== Arabidopsis thaliana GGH2 – Gamma-glutamyl hydrolase 2 ==

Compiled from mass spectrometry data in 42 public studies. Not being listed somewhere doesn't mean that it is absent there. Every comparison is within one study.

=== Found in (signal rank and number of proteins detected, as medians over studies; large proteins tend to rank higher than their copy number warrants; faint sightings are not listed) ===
leaf epidermis (Arabidopsis thaliana with Fusarium graminearum) | rank 210 of 3600 (1 study)
leaf epidermis | rank 250 of 3700 (1 study)
rosette | rank 930 of 3800 (3 studies, 930 to 2100)
whole plant | rank 1300 of 4600 (5 studies, 1100 to 2600)
shoot | rank 1500 of 5200 (4 studies, 1500 to 2400)
root | rank 1700 of 6600 (5 studies, 1200 to 1900)
leaf | rank 1300 of 3000 (8 studies, middle half 1000 to 1700)
seedling | rank 1800 of 4700 (11 studies, middle half 1600 to 2100)
cell suspension culture | rank 3000 of 4800 (1 study)
seed | rank 4400 of 7800 (1 study)

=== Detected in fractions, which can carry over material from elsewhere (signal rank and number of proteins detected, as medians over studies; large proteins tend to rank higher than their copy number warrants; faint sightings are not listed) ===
leaf, apoplastic fluid | rank 310 of 1300 (1 study)
leaf apoplast, apoplastic fluid | rank 440 of 1800 (1 study)
leaf apoplast, apoplastic fluid (Arabidopsis thaliana with Albugo laibachii) | rank 560 of 2000 (1 study)
hypocotyl, cytosol | rank 730 of 2900 (1 study)
cell suspension culture, soluble fraction | rank 1500 of 6000 (1 study)

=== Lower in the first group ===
Arabidopsis thaliana suspension cell cultures | phosphate vs phosphate-starved | 2.1-fold (n=4)
Arabidopsis thaliana suspension cell cultures | phosphate vs phosphite | 1.5-fold (n=4)
leaves of mature rosette of Arabidopsis thaliana | ciaf1-1 mutant vs wild type Col-0 | 1.3-fold (n=2)
leaves of Arabidopsis thaliana plants | hypk-1 mutant vs wild type | 1.5-fold (n=3)
leaves of 28-day-old Arabidopsis thaliana plants | pNHP1 line vs wild type | 1.7-fold (n=3)
leaves of 28-day-old Arabidopsis thaliana plants | pNHP2 line vs wild type | 1.6-fold (n=3)
seedlings of Arabidopsis thaliana Col-0 | gun1-101 clpc1 double mutant (20 days) vs wild type (11 days) | 1.8-fold (n=3)
whole Arabidopsis thaliana plants | var1-1 mutant vs wild type, under cold stress at 12 °C | 3.2-fold (n=3)

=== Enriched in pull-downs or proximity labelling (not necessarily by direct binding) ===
streptavidin pull-downs from roots of Arabidopsis thaliana seedlings fed biotin | CASP1-TurboID vs cytosolic TurboID | quantified only in CASP1-TurboID (n=3)